K6W-ubiquitin transgenic versus wild-type mouse lens at postnatal day 1

Whole lenses from newborn mice expressing K6W-ubiquitin were compared with lenses from age-matched wild-type controls. K6W-ubiquitin carries a lysine 6 to tryptophan substitution that disrupts ubiquitin-dependent protein degradation. In the lens it causes congenital cataract and disturbs fiber cell differentiation, including the normal loss of nuclei.

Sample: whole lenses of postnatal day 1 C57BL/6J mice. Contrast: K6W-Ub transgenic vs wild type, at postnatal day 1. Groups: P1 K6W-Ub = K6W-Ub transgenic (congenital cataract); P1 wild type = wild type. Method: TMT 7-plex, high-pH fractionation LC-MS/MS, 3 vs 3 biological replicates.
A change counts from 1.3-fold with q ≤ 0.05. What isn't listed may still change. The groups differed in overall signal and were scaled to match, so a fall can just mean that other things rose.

Of 3165 proteins tested, 119 were higher and 122 lower in “P1 K6W-Ub” than in “P1 wild type”.

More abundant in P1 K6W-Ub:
Lgals3 (Galectin-3): 6.5-fold, q=0.004; Fabp3/Fabp7 (Fatty acid-binding protein, heart): 4-fold, q=0.005; S100a10 (Protein S100-A10): 3.9-fold, q=0.001; Ca2 (Carbonic anhydrase 2): 3.1-fold, q=0.004; Flnc (Filamin-C): 3.1-fold, q=0.002; S100a6 (Protein S100-A6): 3.1-fold, q=0.002; H4c1 (Histone H4): 3-fold, q=0.02; H3-5/H3c1/H3c2 (Histone H3.3C): 2.9-fold, q=0.03; H2ac8/Hist1h2af/H2ac15 (Histone H2A type 1-E): 2.7-fold, q=0.02; Ndrg4 (Protein NDRG4): 2.7-fold, q=0.02; H2bc14/H2bc26 (Histone H2B type 1-M): 2.6-fold, q=0.005; Bag3 (BAG family molecular chaperone regulator 3): 2.4-fold, q=0.04; H2az1 (Histone H2A.Z): 2.4-fold, q=0.007; Hspa1b (Heat shock 70 kDa protein 1B): 2.3-fold, q=0.006; H2ac20/H2ac21/H2ac8/… (Histone H2A type 2-C): 2.3-fold, q=0.002.
Anxa2 (Annexin A2): 2.2-fold, q=0.01; Ctsl (Procathepsin L): 2.2-fold, q=0.02; H2bc26 (Histone H2B type 3-B): 2.1-fold, q=0.006; Vim (Vimentin): 2.1-fold, q=0.005; Sqstm1 (Sequestosome-1): 2.1-fold, q=0.04; H2ax (Histone H2AX): 2-fold, q=0.03; Hist1h2af (Histone H2A type 1-F): 2-fold, q=0.01; Morf4l2 (Mortality factor 4-like protein 2): 1.9-fold, q=0.006; Lgals1 (Galectin-1): 1.9-fold, q=0.006; Apoh (Beta-2-glycoprotein 1): 1.9-fold, q=0.01; Lmna/Lmnb1/Lmnb2 (Prelamin-A/C): 1.8-fold, q=0.01; Nucb2 (Nucleobindin-2): 1.8-fold, q=0.02; Cst3 (Cystatin-C): 1.8-fold, q=0.01; Snrpg (Small nuclear ribonucleoprotein G): 1.8-fold, q=0.005; Smarca1/Smarca5 (SWI/SNF-related matrix-associated actin-dependent regulator of chromatin subfamily A member 1): 1.8-fold, q=0.01.
Plec (Plectin): 1.7-fold, q=0.01; Ephx1 (Epoxide hydrolase 1): 1.7-fold, q=0.04; Arhgdib (Rho GDP-dissociation inhibitor 2): 1.7-fold, q=0.04; Wfs1 (Wolframin): 1.6-fold, q=0.02; Macroh2a1 (Core histone macro-H2A.1): 1.6-fold, q=0.01; Map7d1 (MAP7 domain-containing protein 1): 1.6-fold, q=0.02; Anxa5 (Annexin A5): 1.6-fold, q=0.01; Cntf (Ciliary neurotrophic factor): 1.6-fold, q=0.02; Arpc1b (Actin-related protein 2/3 complex subunit 1B): 1.6-fold, q=0.02; Gm2a (Ganglioside GM2 activator): 1.5-fold, q=0.02; Tnfaip8 (Tumor necrosis factor alpha-induced protein 8): 1.5-fold, q=0.02; Pld3 (5'-3' exonuclease PLD3): 1.5-fold, q=0.03; Tpm4 (Tropomyosin alpha-4 chain): 1.5-fold, q=0.04; Anxa4 (Annexin A4): 1.5-fold, q=0.04; Serpinb6 (Serpin B6): 1.5-fold, q=0.04.
Mfge8 (Lactadherin): 1.5-fold, q=0.02; Eno2 (Gamma-enolase): 1.5-fold, q=0.03; Fn1 (Fibronectin): 1.5-fold, q=0.03; Scpep1 (Retinoid-inducible serine carboxypeptidase): 1.5-fold, q=0.02; Cat (Catalase): 1.5-fold, q=0.01; S100a4 (Protein S100-A4): 1.5-fold, q=0.01; Uap1l1 (UDP-N-acetylhexosamine pyrophosphorylase-like protein 1): 1.5-fold, q=0.01; Chka (Choline kinase alpha): 1.5-fold, q=0.04; Gabarapl2/Gabarapl1 (Gamma-aminobutyric acid receptor-associated protein-like 2): 1.5-fold, q=0.03; Atp1b1 (Sodium/potassium-transporting ATPase subunit beta-1): 1.5-fold, q=0.05; Vcl (Vinculin): 1.5-fold, q=0.01; Anxa7 (Annexin A7): 1.5-fold, q=0.01; Hnrnpf (Heterogeneous nuclear ribonucleoprotein F): 1.5-fold, q=0.01; Ptms (Parathymosin): 1.5-fold, q=0.04; Sub1 (Activated RNA polymerase II transcriptional coactivator p15): 1.5-fold, q=0.01.
S100a11 (Protein S100-A11): 1.5-fold, q=0.02; Ctsb (Cathepsin B): 1.5-fold, q=0.01; Lamp2 (Lysosome-associated membrane glycoprotein 2): 1.5-fold, q=0.01; App (Amyloid-beta precursor protein): 1.4-fold, q=0.02; Acadl (Long-chain specific acyl-CoA dehydrogenase, mitochondrial): 1.4-fold, q=0.01; Polr2g (DNA-directed RNA polymerase II subunit RPB7): 1.4-fold, q=0.04; Mvp (Major vault protein): 1.4-fold, q=0.04; Atrx (Transcriptional regulator ATRX): 1.4-fold, q=0.03; Anxa6 (Annexin A6): 1.4-fold, q=0.01; Ctsd (Cathepsin D): 1.4-fold, q=0.01; Tagln2 (Transgelin-2): 1.4-fold, q=0.01; Hexa (Beta-hexosaminidase subunit alpha): 1.4-fold, q=0.04; M6pr (Cation-dependent mannose-6-phosphate receptor): 1.4-fold, q=0.02; Smarcd1 (SWI/SNF-related matrix-associated actin-dependent regulator of chromatin subfamily D member 1): 1.4-fold, q=0.05; Ppl (Periplakin): 1.4-fold, q=0.04.
Bsg (Basigin): 1.4-fold, q=0.01; Arpc3 (Actin-related protein 2/3 complex subunit 3): 1.4-fold, q=0.02; Ide (Insulin-degrading enzyme): 1.4-fold, q=0.01; Npc2 (NPC intracellular cholesterol transporter 2): 1.4-fold, q=0.02; Slc12a2 (Solute carrier family 12 member 2): 1.4-fold, q=0.04; Msn (Moesin): 1.4-fold, q=0.01; Gns (N-acetylglucosamine-6-sulfatase): 1.4-fold, q=0.03; Picalm (Phosphatidylinositol-binding clathrin assembly protein): 1.4-fold, q=0.03; Zwint (Outer kinetochore KNL1 complex subunit ZWINT): 1.4-fold, q=0.04; Lcp1 (Plastin-2): 1.4-fold, q=0.04; Erh (Enhancer of rudimentary homolog): 1.4-fold, q=0.01; Actbl2/Actb/Acta2/… (Beta-actin-like protein 2): 1.4-fold, q=0.03; Atxn10 (Ataxin-10): 1.4-fold, q=0.02; Rrbp1 (Ribosome-binding protein 1): 1.4-fold, q=0.02; Hk1 (Hexokinase-1): 1.4-fold, q=0.03.
Cgnl1 (Cingulin-like protein 1): 1.4-fold, q=0.04; Rbm25 (RNA-binding protein 25): 1.4-fold, q=0.02; Ptk7 (Inactive tyrosine-protein kinase 7): 1.3-fold, q=0.03; Skt (Sickle tail protein): 1.3-fold, q=0.05; Apoe (Apolipoprotein E): 1.3-fold, q=0.04; Ech1 (Delta(3,5)-Delta(2,4)-dienoyl-CoA isomerase, mitochondrial): 1.3-fold, q=0.03; Ssr2 (Translocon-associated protein subunit beta): 1.3-fold, q=0.04; Gtf2f1 (General transcription factor IIF subunit 1): 1.3-fold, q=0.03; Lamp1 (Lysosome-associated membrane glycoprotein 1): 1.3-fold, q=0.02; Arpc5 (Actin-related protein 2/3 complex subunit 5): 1.3-fold, q=0.02; Sf3b6 (Splicing factor 3B subunit 6): 1.3-fold, q=0.03; Raly (RNA-binding protein Raly): 1.3-fold, q=0.04; Hspg2 (Basement membrane-specific heparan sulfate proteoglycan core protein): 1.3-fold, q=0.02; Prepl (Prolyl endopeptidase-like): 1.3-fold, q=0.03; Tfrc (Transferrin receptor protein 1): 1.3-fold, q=0.02.
Rad21 (Double-strand-break repair protein rad21 homolog): 1.3-fold, q=0.04; Paf1 (RNA polymerase II-associated factor 1 homolog): 1.3-fold, q=0.04; Pls3 (Plastin-3): 1.3-fold, q=0.02; Cnn3 (Calponin-3): 1.3-fold, q=0.04; Capns1 (Calpain small subunit 1): 1.3-fold, q=0.02; Hsd17b12 (Very-long-chain 3-oxoacyl-CoA reductase): 1.3-fold, q=0.04; Khdrbs1 (KH domain-containing, RNA-binding, signal transduction-associated protein 1): 1.3-fold, q=0.04; Acox1 (Peroxisomal acyl-coenzyme A oxidase 1): 1.3-fold, q=0.02; Tpp1 (Tripeptidyl-peptidase 1): 1.3-fold, q=0.02; Smu1 (WD40 repeat-containing protein SMU1): 1.3-fold, q=0.04; Actr2 (Actin-related protein 2): 1.3-fold, q=0.02; Hpcal1 (Hippocalcin-like protein 1): 1.3-fold, q=0.03; Supt6h (Transcription elongation factor SPT6): 1.3-fold, q=0.03; P3h2 (Prolyl 3-hydroxylase 2): 1.3-fold, q=0.04.

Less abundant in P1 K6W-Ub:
Hmox1 (Heme oxygenase 1): 4-fold, q=0.002; Crygb/Crygc (Gamma-crystallin B): 4-fold, q=0.002; Bfsp1 (Filensin): 3.6-fold, q=0.002; Cryga (Gamma-crystallin A): 3.2-fold, q=0.004; Bfsp2 (Phakinin): 3-fold, q=0.005; Crygc (Gamma-crystallin C): 3-fold, q=0.005; Cryge/Cryga/Crygf/… (Gamma-crystallin E): 2.7-fold, q=0.005; Ggct (Gamma-glutamylcyclotransferase): 2.7-fold, q=0.002; Caprin2 (Caprin-2): 2.7-fold, q=0.002; Pacsin3 (Protein kinase C and casein kinase II substrate protein 3): 2.6-fold, q=0.007; Crygd (Gamma-crystallin D): 2.5-fold, q=0.01; Pgam2 (Phosphoglycerate mutase 2): 2.5-fold, q=0.01; Casp7 (Caspase-7): 2.4-fold, q=0.002; Smco3 (Single-pass membrane and coiled-coil domain-containing protein 3): 2.2-fold, q=0.005; Cryba4 (Beta-crystallin A4): 2.1-fold, q=0.01; Birc7 (Baculoviral IAP repeat-containing protein 7): 2.1-fold, q=0.009; Pcp4 (Calmodulin regulator protein PCP4): 2-fold, q=0.005; Dip2a/Dip2b (Disco-interacting protein 2 homolog A): 2-fold, q=0.03; Paics (Bifunctional phosphoribosylaminoimidazole carboxylase/phosphoribosylaminoimidazole succinocarboxamide synthetase): 2-fold, q=0.01; Lim2 (Lens fiber membrane intrinsic protein): 2-fold, q=0.01; Tnrc6b (Trinucleotide repeat-containing gene 6B protein): 1.9-fold, q=0.008; Plaat3 (Phospholipase A and acyltransferase 3): 1.9-fold, q=0.006; Crybb1 (Beta-crystallin B1): 1.9-fold, q=0.02; Snx18 (Sorting nexin-18): 1.9-fold, q=0.009.
Cryba2 (Beta-crystallin A2): 1.9-fold, q=0.03; Crygs (Gamma-crystallin S): 1.9-fold, q=0.004; Gja8 (Gap junction alpha-8 protein): 1.9-fold, q=0.01; Ndrg1 (Protein NDRG1): 1.8-fold, q=0.01; Crybb3 (Beta-crystallin B3): 1.8-fold, q=0.01; Cryba1 (Beta-crystallin A1): 1.8-fold, q=0.02; Tspan14 (Tetraspanin-14): 1.7-fold, q=0.02; Lsamp (Limbic system-associated membrane protein): 1.7-fold, q=0.006; Abtb2 (Ankyrin repeat and BTB/POZ domain-containing protein 2): 1.7-fold, q=0.05; Hmgn3 (High mobility group nucleosome-binding domain-containing protein 3): 1.6-fold, q=0.008; Crygn (Gamma-crystallin N): 1.6-fold, q=0.03; Dnajb2 (DnaJ homolog subfamily B member 2): 1.6-fold, q=0.02; Ube2o ((E3-independent) E2 ubiquitin-conjugating enzyme UBE2O): 1.6-fold, q=0.005; Rpl27a (Large ribosomal subunit protein uL15): 1.6-fold, q=0.03; Rufy3 (Protein RUFY3): 1.6-fold, q=0.02; Fam114a1 (Protein Noxp20): 1.6-fold, q=0.02; Shc1 (SHC-transforming protein 1): 1.5-fold, q=0.02; Gamt (Guanidinoacetate N-methyltransferase): 1.5-fold, q=0.01; Tubb5 (Tubulin beta-5 chain): 1.5-fold, q=0.04; Slc20a2 (Sodium-dependent phosphate transporter 2): 1.5-fold, q=0.02; Fau (Ubiquitin-like FUBI-ribosomal protein eS30 fusion protein): 1.5-fold, q=0.02; Nap1l4 (Nucleosome assembly protein 1-like 4): 1.5-fold, q=0.04; Dnajb1 (DnaJ homolog subfamily B member 1): 1.5-fold, q=0.01; Ccdc50 (Coiled-coil domain-containing protein 50): 1.5-fold, q=0.04.
Capn3 (Calpain-3): 1.5-fold, q=0.01; Cryaa (Alpha-crystallin A chain): 1.5-fold, q=0.02; Optn (Optineurin): 1.5-fold, q=0.01; Lrrc20 (Leucine-rich repeat-containing protein 20): 1.5-fold, q=0.03; Nub1 (NEDD8 ultimate buster 1): 1.5-fold, q=0.02; Hbs1l (HBS1-like protein): 1.5-fold, q=0.01; Dbnl (Drebrin-like protein): 1.5-fold, q=0.02; Gstm1 (Glutathione S-transferase Mu 1): 1.5-fold, q=0.02; Myo1b (Unconventional myosin-Ib): 1.5-fold, q=0.03; Metap1 (Methionine aminopeptidase 1): 1.5-fold, q=0.01; Rpl35 (Large ribosomal subunit protein uL29): 1.5-fold, q=0.03; Rpl36a (Large ribosomal subunit protein eL42): 1.4-fold, q=0.03; Asap1 (Arf-GAP with SH3 domain, ANK repeat and PH domain-containing protein 1): 1.4-fold, q=0.03; Wipi2 (WD repeat domain phosphoinositide-interacting protein 2): 1.4-fold, q=0.03; Stat1 (Signal transducer and activator of transcription 1): 1.4-fold, q=0.02; Crocc (Rootletin): 1.4-fold, q=0.03; Grcc10 (Protein C10): 1.4-fold, q=0.04; Stxbp6 (Syntaxin-binding protein 6): 1.4-fold, q=0.02; Crybb2 (Beta-crystallin B2): 1.4-fold, q=0.03; Nrcam (Neuronal cell adhesion molecule): 1.4-fold, q=0.04; Tjp1 (Tight junction protein 1): 1.4-fold, q=0.01; Rpl23a (Large ribosomal subunit protein uL23): 1.4-fold, q=0.04; Dip2b (Disco-interacting protein 2 homolog B): 1.4-fold, q=0.03; Cotl1 (Coactosin-like protein): 1.4-fold, q=0.02.
Rpl37 (Large ribosomal subunit protein eL37): 1.4-fold, q=0.03; G3bp1 (Ras GTPase-activating protein-binding protein 1): 1.4-fold, q=0.03; Map6 (Microtubule-associated protein 6): 1.4-fold, q=0.03; Q6PIU9 (Uncharacterized protein FLJ45252 homolog): 1.4-fold, q=0.02; Prkca/Prkcd (Protein kinase C alpha type): 1.4-fold, q=0.03; Mtpn (Myotrophin): 1.4-fold, q=0.02; Chid1 (Chitinase domain-containing protein 1): 1.4-fold, q=0.03; Rpl3 (Large ribosomal subunit protein uL3): 1.4-fold, q=0.05; Tbcb (Tubulin-folding cofactor B): 1.4-fold, q=0.01; Eif5 (Eukaryotic translation initiation factor 5): 1.4-fold, q=0.01; Pdlim1 (PDZ and LIM domain protein 1): 1.4-fold, q=0.02; Ndufb6 (NADH dehydrogenase [ubiquinone] 1 beta subcomplex subunit 6): 1.4-fold, q=0.04; Rpl32 (Large ribosomal subunit protein eL32): 1.4-fold, q=0.03; Pea15 (Astrocytic phosphoprotein PEA-15): 1.4-fold, q=0.02; Rpl13 (Large ribosomal subunit protein eL13): 1.4-fold, q=0.03; Znrd2 (Protein ZNRD2): 1.4-fold, q=0.02; Herc4 (Probable E3 ubiquitin-protein ligase HERC4): 1.4-fold, q=0.02; Yipf5 (Protein YIPF5): 1.4-fold, q=0.03; Park7 (Parkinson disease protein 7 homolog): 1.4-fold, q=0.02; Sirt2 (NAD-dependent protein deacetylase sirtuin-2): 1.4-fold, q=0.03; Gyg1 (Glycogenin-1): 1.3-fold, q=0.02; Mxra7 (Matrix-remodeling-associated protein 7): 1.3-fold, q=0.04; Carhsp1 (Calcium-regulated heat stable protein 1): 1.3-fold, q=0.03; Eif5b (Eukaryotic translation initiation factor 5B): 1.3-fold, q=0.02.
Tmem245 (Transmembrane protein 245): 1.3-fold, q=0.03; Gpx1 (Glutathione peroxidase 1): 1.3-fold, q=0.02; Ppm1f (Protein phosphatase 1F): 1.3-fold, q=0.03; Pacsin2 (Protein kinase C and casein kinase substrate in neurons protein 2): 1.3-fold, q=0.02; Pgls (6-phosphogluconolactonase): 1.3-fold, q=0.02; Ubl5 (Ubiquitin-like protein 5): 1.3-fold, q=0.02; Gstp1 (Glutathione S-transferase P 1): 1.3-fold, q=0.04; Stk39 (STE20/SPS1-related proline-alanine-rich protein kinase): 1.3-fold, q=0.02; Pcbd2 (Pterin-4-alpha-carbinolamine dehydratase 2): 1.3-fold, q=0.05; Rpl31 (Large ribosomal subunit protein eL31): 1.3-fold, q=0.04; Emd (Emerin): 1.3-fold, q=0.03; Ahsa1 (Activator of 90 kDa heat shock protein ATPase homolog 1): 1.3-fold, q=0.02; Eef1d (Elongation factor 1-delta): 1.3-fold, q=0.03; Rpl18 (Large ribosomal subunit protein eL18): 1.3-fold, q=0.03; Map2k6 (Dual specificity mitogen-activated protein kinase kinase 6): 1.3-fold, q=0.03; Rpl26 (Large ribosomal subunit protein uL24): 1.3-fold, q=0.04; Aarsd1 (Alanyl-tRNA editing protein Aarsd1): 1.3-fold, q=0.03; Mocs2 (Molybdopterin synthase catalytic subunit): 1.3-fold, q=0.02; Hectd1 (E3 ubiquitin-protein ligase HECTD1): 1.3-fold, q=0.02; Rpl21 (Large ribosomal subunit protein eL21): 1.3-fold, q=0.05; Pebp1 (Phosphatidylethanolamine-binding protein 1): 1.3-fold, q=0.02; Prkar1a (cAMP-dependent protein kinase type I-alpha regulatory subunit): 1.3-fold, q=0.03; Pelo (Protein pelota homolog): 1.3-fold, q=0.02; Rpl9 (Large ribosomal subunit protein uL6): 1.3-fold, q=0.04.
Dnmbp (Dynamin-binding protein): 1.3-fold, q=0.04; Maged1 (Melanoma-associated antigen D1): 1.3-fold, q=0.03.

Core histones are higher in transgenic lenses, while gamma-crystallins, the beaded filament proteins filensin and phakinin, and Lim2 are lower, a pattern consistent with delayed fiber cell maturation. Stress and protein-quality-control proteins such as Sqstm1, Bag3 and Hspa1b increase, along with galectin-3, S100 proteins and vimentin. Because the transgenic lens partly resembles a younger lens, some of these differences may reflect altered developmental timing rather than direct effects of the mutant ubiquitin.